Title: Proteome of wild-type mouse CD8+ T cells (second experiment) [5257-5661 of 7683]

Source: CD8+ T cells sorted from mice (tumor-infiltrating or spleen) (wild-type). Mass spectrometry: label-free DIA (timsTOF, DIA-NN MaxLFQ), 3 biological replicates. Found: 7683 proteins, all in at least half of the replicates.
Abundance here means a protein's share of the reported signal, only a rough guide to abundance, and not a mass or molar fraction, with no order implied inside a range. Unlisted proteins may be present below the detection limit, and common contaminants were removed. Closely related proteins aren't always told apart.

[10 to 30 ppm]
Acyl-Coenzyme A dehydrogenase family, member 12 (Acad12); Arf-GAP with coiled-coil, ANK repeat and PH domain-containing protein (Acap3); Acetyl-coenzyme A synthetase, cytoplasmic (Acss2); Actin-related protein 6 (Actr6); ArfGAP with dual PH domains 1 (Adap1); All-trans-retinol dehydrogenase [NAD(+)] ADH7 (Adh7); Actin filament-associated protein 1 (Afap1); Actin filament-associated protein 1-like 2 (Afap1l2); Arf-GAP with GTPase, ANK repeat and PH domain-containing protein 3 (Agap3); 1-acyl-sn-glycerol-3-phosphate acyltransferase beta (Agpat2); Ferroptosis suppressor protein 1 (Aifm2); Dol-P-Man:Man(5)GlcNAc(2)-PP-Dol alpha-1,3-mannosyltransferase (Alg3); Anoctamin-1 (Ano1); Acyloxyacyl hydrolase (Aoah); AP-4 complex subunit mu-1 (Ap4m1); Amyloid-beta A4 precursor protein-binding family A member 3 (Apba3); ARL14 effector protein (Arl14ep); Damage-control phosphatase ARMT1 (Armt1).
Aryl hydrocarbon receptor nuclear translocator (Arnt); Ankyrin repeat and SOCS box protein 6 (Asb6); Cyclic AMP-dependent transcription factor ATF-2 (Atf2); Autophagy-related protein 101 (Atg101); Autophagy-related protein 13 (Atg13); Autophagy-related protein 2 homolog A (Atg2a); ATP synthase peripheral stalk subunit F6, mitochondrial (Atp5pf); ATP synthase mitochondrial F1 complex assembly factor 2 (Atpaf2); Late secretory pathway protein AVL9 homolog (Avl9); Beta-1,4-galactosyltransferase 7 (B4galt7); Cholinesterase (Bche); B-cell lymphoma/leukemia 10 (Bcl10); BET1-like protein (Bet1l); Polycomb complex protein BMI-1 (Bmi1); BCL2/adenovirus E1B 19 kDa protein-interacting protein 3 (Bnip3); Serine/threonine-protein kinase B-raf (Braf); Breast cancer type 1 susceptibility protein homolog (Brca1); Peripheral plasma membrane protein CASK (Cask).
Caspase-2 (Casp2); Caveolin-2 (Cav2); Cyclin-L2 (Ccnl2); C-C chemokine receptor type 2 (Ccr2); T-cell surface antigen CD2 (Cd2); CMRF35-like molecule 8 (Cd300a); CMRF35-like molecule 3 (Cd300ld3); CMRF35-like molecule 1 (Cd300lf); Cell division cycle protein 27 homolog (Cdc27); Cell division cycle-associated 7-like protein (Cdca7l); CDK5 regulatory subunit-associated protein 2 (Cdk5rap2); Centrosomal protein of 41 kDa (Cep41); Centrosomal protein of 55 kDa (Cep55); Chromodomain-helicase-DNA-binding protein 1-like (Chd1l); Charged multivesicular body protein 7 (Chmp7); Chromosome transmission fidelity protein 18 homolog (Chtf18); Cytosolic iron-sulfur assembly component 2A (Ciao2a); Cytosolic iron-sulfur assembly component 3 (Ciao3).
CDGSH iron-sulfur domain-containing protein 3, mitochondrial (Cisd3); C-type lectin domain family 7 member A (Clec7a); Protein CLN8 (Cln8); Polyribonucleotide 5'-hydroxyl-kinase Clp1 (Clp1); Protein CMSS1 (Cmss1); Centriolin (Cntrl); Cytochrome c oxidase assembly factor 6 homolog (Coa6); Coilin (Coil); Collagen alpha-2(I) chain (Col1a2); Col4a5; Collagen alpha-1(VII) chain (Col7a1); COMM domain-containing protein 4 (Commd4); Ubiquinone biosynthesis monooxygenase COQ6, mitochondrial (Coq6); Heme A synthase COX15 (Cox15); Histone lysine acetyltransferase CREBBP (Crebbp); Cathepsin G (Ctsg); Cullin-7 (Cul7); Protein CUSTOS (Custos).
Pre-mRNA-splicing factor CWC25 homolog (Cwc25); Cytochrome b5 reductase 4 (Cyb5r4); Ubiquitin carboxyl-terminal hydrolase CYLD (Cyld); DDB1- and CUL4-associated factor 1 (Dcaf1); DDB1- and CUL4-associated factor 11 (Dcaf11); Dynactin subunit 5 (Dctn5); DENN domain containing 4A (Dennd4a); Protein DENND6A (Dennd6a); Diacylglycerol O-acyltransferase 1 (Dgat1); Diacylglycerol kinase alpha (Dgka); Diacylglycerol kinase delta (Dgkd); DEAH (Asp-Glu-Ala-His) box polypeptide 37 (Dhx37); Putative ATP-dependent RNA helicase DHX57 (Dhx57); Endoribonuclease Dicer (Dicer1); Disks large-associated protein 5 (Dlgap5); Dynein axonemal assembly factor 10 (Dnaaf10); DnaJ homolog subfamily C member 14 (Dnajc14); DnaJ homolog subfamily C member 21 (Dnajc21).
Deoxyribonuclease-1-like 1 (Dnase1l1); DNA (cytosine-5)-methyltransferase 3A (Dnmt3a); Dedicator of cytokinesis protein 9 (Dock9); Diphthine methyl ester synthase (Dph5); Diphthine--ammonia ligase (Dph6); Sister chromatid cohesion protein DCC1 (DSCC1); Desmoplakin (Dsp); Dymeclin (Dym); Dynein light chain 2, cytoplasmic (Dynll2); Protein ecdysoneless homolog (Ecd); Early estrogen-induced gene 1 protein (Eeig1); Endonuclease/exonuclease/phosphatase family domain-containing protein 1 (Eepd1); Etoposide-induced protein 2.4 (Ei24); Eukaryotic translation initiation factor 4E type 3 (Eif4e3); Neutrophil elastase (Elane); RNA polymerase II elongation factor ELL (Ell); Ephrin type-B receptor 2 (Ephb2); General transcription and DNA repair factor IIH helicase subunit XPD (Ercc2).
DNA excision repair protein ERCC-6-like (Ercc6l); Splicing factor ESS-2 homolog (Ess2); Exostosin-like 3 (Extl3); Glycosaminoglycan xylosylkinase (Fam20b); Protein FAM3A (Fam3a); Fanconi anemia group I protein homolog (Fanci); FERM, ARHGEF and pleckstrin domain-containing protein 2 (Farp2); Tumor necrosis factor receptor superfamily member 6 (Fas); F-box only protein 4 (Fbxo4); Squalene synthase (Fdft1); Adrenodoxin, mitochondrial (Fdx1); Fibrinogen alpha chain (Fga); Acidic fibroblast growth factor intracellular-binding protein (Fibp); Filamin A-interacting protein 1-like (Filip1l); Polypeptide N-acetylgalactosaminyltransferase 4 (Galnt4); Trans-acting T-cell-specific transcription factor GATA-3 (Gata3); Globoside alpha-1,3-N-acetylgalactosaminyltransferase 1 (Gbgt1); GTPase IMAP family member 1 (Gimap1).
D-glucuronyl C5-epimerase (Glce); Glutaredoxin-related protein 5, mitochondrial (Glrx5); Glycosyltransferase 8 domain-containing protein 1 (Glt8d1); Interferon-gamma-inducible GTPase 10 (Gm12250); Predicted pseudogene 5478 (Gm5478); Guanine nucleotide-binding protein-like 3-like protein (Gnl3l); Glycerol-3-phosphate acyltransferase 3 (Gpat3); G patch domain-containing protein 4 (Gpatch4); Golgi pH regulator (Gpr89); G protein-coupled receptor kinase 6 (Grk6); G-rich sequence factor 1 (Grsf1); Glutathione S-transferase theta-2 (Gstt2); Glutathione S-transferase theta-3 (Gstt3); General transcription factor IIH subunit 1 (Gtf2h1); General transcription factor IIH subunit 4 (Gtf2h4); Glucoside xylosyltransferase 2 (Gxylt2); 3-hydroxyanthranilate 3,4-dioxygenase (Haao); Very-long-chain (3R)-3-hydroxyacyl-CoA dehydratase 4 (Hacd4).
HAUS augmin-like complex subunit 4 (Haus4); Protein HIRA (Hira); Transcription factor HIVEP2 (Hivep2); Biotin--protein ligase (Hlcs); GTPase HRas (Hras); Interferon-induced protein with tetratricopeptide repeats 2 (Ifit2); Intraflagellar transport protein 172 homolog (Ift172); Intraflagellar transport protein 22 homolog (Ift22); Ig gamma-1 chain C region, membrane-bound form (Ighg1); Immunoglobulin kappa chain variable 1-122 (Igkv1-122); Immunoglobulin lambda constant 1 (Iglc1); Interleukin-1 receptor accessory protein (Il1rap); Interleukin-4 receptor subunit alpha (Il4r); Inositol polyphosphate 5-phosphatase K (Inpp5k); Integrator complex subunit 9 (Ints9); Inositol 1,4,5-triphosphate receptor associated 2 (Irag2); Interleukin-1 receptor-associated kinase 3 (Irak3); Immunity-related GTPase family M protein 2 (Irgm2).
Immunity-related GTPase family Q protein (Irgq); Iron-sulfur cluster assembly 2 homolog, mitochondrial (Isca2); Integrin alpha-1 (Itga1); Integrin alpha-4 (Itga4); Integrin beta-4 (Itgb4); Influenza virus NS1A-binding protein homolog (Ivns1abp); Probable JmjC domain-containing histone demethylation protein 2C (Jmjd1c); Protein JTB (Jtb); Transcription factor Jun (Jun); Katanin p60 ATPase-containing subunit A1 (Katna1); Kelch repeat and BTB domain-containing protein 2 (Kbtbd2); Lysine-specific demethylase 5C (Kdm5c); Uncharacterized protein KIAA0513 (Kiaa0513); Kinase D-interacting substrate of 220 kDa (Kidins220); Kinesin-associated protein 3 (Kifap3); Kelch-like protein 20 (Klhl20); Killer cell lectin-like receptor 2 (Klra2); Kinetochore-associated protein 1 (Kntc1).
Probable leucine--tRNA ligase, mitochondrial (Lars2); Low-density lipoprotein receptor (Ldlr); Leukocyte receptor cluster member 1 homolog (Leng1); Lipoyl synthase, mitochondrial (Lias); LIM domain kinase 2 (Limk2); LIX1-like protein (Lix1l); DISP complex protein LRCH3 (Lrch3); Leucine-rich repeat serine/threonine-protein kinase 2 (Lrrk2); Protein LSM14 homolog B (Lsm14b); Lymphocyte antigen 6C2 (Ly6c2); Dual specificity mitogen-activated protein kinase kinase 7 (Map2k7); Mitogen-activated protein kinase kinase kinase kinase 1 (Map4k1); Mitogen-activated protein kinase 12 (Mapk12); Matrilin-2 (Matn2); Mediator of RNA polymerase II transcription subunit 14 (Med14); Mediator of RNA polymerase II transcription subunit 15 (Med15); Mediator of RNA polymerase II transcription subunit 16 (Med16); Mediator of RNA polymerase II transcription subunit 18 (Med18).
Myocyte-specific enhancer factor 2A (Mef2a); 12S rRNA N(4)-cytidine methyltransferase METTL15 (Mettl15); Ribosome assembly protein METTL17, mitochondrial (Mettl17); E3 ubiquitin-protein ligase makorin-2 (Mkrn2); Malonyl-CoA decarboxylase, mitochondrial (Mlycd); M-phase phosphoprotein 8 (Mphosph8); rRNA methyltransferase 3, mitochondrial (Mrm3); Large ribosomal subunit protein uL10m (Mrpl10); Large ribosomal subunit protein bL28m (Mrpl28); Large ribosomal subunit protein mL48 (Mrpl48); Small ribosomal subunit protein bS16m (Mrps16); Mitochondrial fission regulator 1 (Mtfr1); 5-taurinomethyluridine-[tRNA] synthase subunit MTO1, mitochondrial (Mto1); Murinoglobulin-1 (Mug1); Mevalonate kinase (Mvk); NEDD4-binding protein 1 (N4bp1); NEDD4-binding protein 2-like 2 (N4bp2); NGFI-A-binding protein 1 (Nab1).
H/ACA ribonucleoprotein complex non-core subunit NAF1 (Naf1); Baculoviral IAP repeat-containing protein 1b (Naip2); Neuron navigator 1 (Nav1); Arginine-hydroxylase NDUFAF5, mitochondrial (Ndufaf5); Nuclear envelope integral membrane protein 1 (Nemp1); Na(+)/H(+) exchange regulatory cofactor NHE-RF2 (Nherf2); NF-kappa-B-repressing factor (Nkrf); Nitric oxide-associated protein 1 (Noa1); Nuclear exosome regulator NRDE2 (Nrde2); Non-structural maintenance of chromosomes element 4 (Nsmce4a); 28S rRNA (cytosine-C(5))-methyltransferase (Nsun5); Numb-like protein (Numbl); Centriole and centriolar satellite protein OFD1 (Ofd1); Metalloendopeptidase OMA1, mitochondrial (Oma1); Oligophrenin-1 (Ophn1); Oxysterol-binding protein (Osbpl7); Protein kinase C and casein kinase substrate in neurons protein 1 (Pacsin1); Pantothenate kinase 2, mitochondrial (Pank2).
Pantothenate kinase 3 (Pank3); Poly(A) polymerase gamma (Papolg); Presenilin-associated rhomboid-like protein, mitochondrial (Parl); Protein mono-ADP-ribosyltransferase PARP10 (Parp10); Lymphokine-activated killer T-cell-originated protein kinase (Pbk); Phosphatidylcholine transfer protein (Pctp); Programmed cell death protein 7 (Pdcd7); [Pyruvate dehydrogenase [acetyl-transferring]]-phosphatase 2, mitochondrial (Pdp2); Peflin (Pef1); Retrotransposon-derived protein PEG10 (Peg10); Peroxisomal ATPase PEX1 (Pex1); Peroxisomal membrane protein PEX16 (Pex16); Prefoldin subunit 4 (Pfdn4); Protein-glucosylgalactosylhydroxylysine glucosidase (Pgghg); Polyhomeotic-like protein 1 (Phc1); PHD finger protein 23 (Phf23); PHD and RING finger domain-containing protein 1 (Phrf1); Progesterone immunomodulatory binding factor 1 (Pibf1).
Phosphatidylinositol 3-kinase regulatory subunit beta (Pik3r2); Inactive phospholipase C-like protein 1 (Plcl1); Inactive phospholipase C-like protein 2 (Plcl2); Pleckstrin homology domain containing, family A member 5 (Plekha5); Pleckstrin homology domain-containing family O member 1 (Plekho1); Polyisoprenoid diphosphate/phosphate phosphohydrolase PLPP6 (Plpp6); Phospholipid scramblase 2 (Plscr2); DNA polymerase delta subunit 3 (Pold3); DNA polymerase lambda (Poll); DNA-directed RNA polymerase III subunit RPC6 (Polr3f); Ribonuclease P/MRP protein subunit POP5 (Pop5); Protection of telomeres protein 1 (Pot1); RelA-associated inhibitor (Ppp1r13l); Inactive tyrosine-protein kinase PRAG1 (Prag1); PML-RARA-regulated adapter molecule 1 (Pram1); Protein kinase C eta type (Prkch); Mitochondrial ribonuclease P catalytic subunit (Prorp); Vitamin K-dependent protein S (Pros1).
Proline-rich protein 12 (Prr12); Proline-rich protein 14 (Prr14); 26S proteasome non-ATPase regulatory subunit 10 (Psmd10); Pentatricopeptide repeat-containing protein 2, mitochondrial (Ptcd2); Phosphatidylserine synthase 2 (Ptdss2); Inactive tyrosine-protein kinase 7 (Ptk7); Pituitary tumor-transforming gene 1 protein-interacting protein (Pttg1ip); tRNA pseudouridine synthase-like 1 (Pusl1); Splicing factor C9orf78 homolog (Q3TQI7); Uncharacterized protein KIAA0930 homolog (Q3UE31); UPF0711 protein C18orf21 homolog (Q5XFZ0); Protein C3orf33 homolog (Q8BN57); Uncharacterized protein CXorf38 homolog (Q8C5K5); Protein C1orf43 homolog (Q8R092); R3H domain-containing protein 2 (R3hdm2); Ras-related protein Rab-43 (Rab43); GEL complex subunit OPTI (Rab5if); Ras-related protein Rab-7b (Rab7b).
Rab GTPase-activating protein 1-like (Rabgap1l); Rac GTPase-activating protein 1 (Racgap1); Cell cycle checkpoint control protein RAD9A (Rad9a); Ral GTPase-activating protein subunit alpha-2 (Ralgapa2); Rap1 GTPase-activating protein 1 (Rap1gap); CRK SH3-binding GNRP (Rapgef1); Retinoic acid receptor gamma (Rarg); Ras GTPase-activating protein 2 (Rasa2); Ras association domain-containing protein 5 (Rassf5); RNA-binding protein 4 (Rbm4); RNA-binding protein 47 (Rbm47); RNA-binding motif protein, X-linked 2 (Rbmx2); Man(5)GlcNAc(2)-PP-dolichol translocation protein RFT1 (Rft1); Regulator of G-protein signaling 3 (Rgs3); Mitochondrial Rho GTPase 2 (Rhot2); Ribonuclease T2-A (Rnaset2a/Rnaset2b); RNA-binding region-containing protein 3 (Rnpc3); Ribosome production factor 1 (Rpf1).
Ribosomal protein S6 kinase beta-2 (Rps6kb2); Ribosomal RNA processing protein 36 homolog (Rrp36); Arginine/serine-rich protein 1 (Rsrp1); Run domain Beclin-1-interacting and cysteine-rich domain-containing protein (Rubcn); Retinoic acid receptor RXR-alpha (Rxra); Protein S100-A11 (S100a11); Sterile alpha motif domain-containing protein 1 (Samd1); Histone deacetylase complex subunit SAP30 (Sap30); Sarcosine dehydrogenase, mitochondrial (Sardh); Protein strawberry notch homolog 2 (Sbno2); SR-related and CTD-associated factor 4 (Scaf4); Saccharopine dehydrogenase-like oxidoreductase (Sccpdh); Protein-associating with the carboxyl-terminal domain of ezrin (Scyl3); Protein SDA1 homolog (Sdad1); Splicing regulator SDE2 (Sde2); Selenocysteine insertion sequence-binding protein 2-like (Secisbp2l); Sentrin-specific protease 7 (Senp7); Serine incorporator 1 (Serinc1).
Histone-lysine N-methyltransferase SETD2 (Setd2); SH2B adapter protein 1 (Sh2b1); SID1 transmembrane family member 2 (Sidt2); Signal-induced proliferation-associated 1-like protein 3 (Sipa1l3); Mitochondrial thiamine pyrophosphate carrier (Slc25a19); Solute carrier family 25 member 45 (Slc25a45); CMP-sialic acid transporter (Slc35a1); Solute carrier family 35 member B1 (Slc35b1); GDP-fucose transporter 1 (Slc35c1); Sodium-coupled neutral amino acid transporter 7 (Slc38a7); High affinity cationic amino acid transporter 1 (Slc7a1); Y+L amino acid transporter 2 (Slc7a6); SWI/SNF-related matrix-associated actin-dependent regulator of chromatin subfamily A-like protein 1 (Smarcal1); Nonsense-mediated mRNA decay factor SMG5 (Smg5); Survival motor neuron protein (Smn1); Sphingomyelin phosphodiesterase 2 (Smpd2); N-lysine methyltransferase SMYD2 (Smyd2); Sortilin-related receptor (Sorl1).
Osteopontin (Spp1); Splicing regulatory glutamine/lysine-rich protein 1 (Srek1); Signal transducer and activator of transcription 4 (Stat4); Stonin-1 (Ston1); Syntaxin-binding protein 5 (Stxbp5); Synergin gamma (Synrg); KICSTOR complex protein SZT2 (Szt2); Transport and Golgi organization protein 6 homolog (Tango6); Transmembrane anterior posterior transformation protein 1 (Tapt1); Protein TASOR (Tasor); Tax1-binding protein 1 homolog (Tax1bp1); TBC1 domain family member 4 (Tbc1d4); Transcription factor 20 (Tcf20); Testis development-related protein (Tdrp); Terminal nucleotidyltransferase 4B (Tent4b); Transcription factor Dp-1 (Tfdp1); Transforming growth factor-beta-induced protein ig-h3 (Tgfbi); L-threonine aldolase (Tha1).
TRAF-interacting protein with FHA domain-containing protein A (Tifa); Tigger transposable element-derived protein 2 (Tigd2); Putative mitochondrial import inner membrane translocase subunit Tim8 A-B (Timm8a2); Transmembrane 7 superfamily member 3 (Tm7sf3); Transmembrane and coiled-coil domain-containing protein 6 (Tmco6); Transmembrane protein 131 (Tmem131); Transmembrane protein 161A (Tmem161a); Transmembrane protein 192 (Tmem192); Tenascin (Tnc); Trophoblast glycoprotein (Tpbg); Thiamine pyrophosphokinase 1 (Tpk1); Protein-tyrosine sulfotransferase 2 (Tpst2); Targeting protein for Xklp2 (Tpx2); Trafficking protein particle complex subunit 13 (Trappc13); Trafficking protein particle complex subunit 3 (Trappc3); E3 ubiquitin-protein ligase Trim36 (Trim36); Pre-rRNA-processing protein TSR2 homolog (Tsr2); U5 small nuclear ribonucleoprotein TSSC4 (Tssc4).
Tetratricopeptide repeat protein 21B (Ttc21b); E3 ubiquitin-protein ligase TTC3 (Ttc3); Tetratricopeptide repeat protein 5 (Ttc5); Protein tweety homolog 3 (Ttyh3); Thioredoxin domain-containing protein 15 (Txndc15); Thioredoxin reductase 3 (Txnrd3); Ubiquitin-associated protein 1 (Ubap1); NEDD8-conjugating enzyme UBE2F (Ube2f); Ubiquitin domain-containing protein 1 (Ubtd1); Putative E3 ubiquitin-protein ligase UNKL (Unkl); Nucleolar pre-ribosomal-associated protein 1 (Urb1); Vacuolar protein sorting 13D (Vps13d); Actin nucleation-promoting factor WASL (Wasl); WD repeat and FYVE domain-containing protein 1 (Wdfy1); WD repeat-containing protein 13 (Wdr13); Winged helix repair factor 1 (Whr1); DNA repair protein XRCC4 (Xrcc4); Xyloside xylosyltransferase 1 (Xxylt1).
Zinc finger E-box-binding homeobox 2 (Zeb2); Abscission/NoCut checkpoint regulator (Zfyve19); Zinc finger MYM-type protein 2 (Zmym2); Zinc finger protein 143 (Znf143); Zinc finger protein 148 (Znf148); Zinc finger protein 281 (Znf281); Zinc finger protein 516 (Znf516); Zinc finger protein 787 (Znf787); Zinc-regulated GTPase metalloprotein activator 1 (Zng1).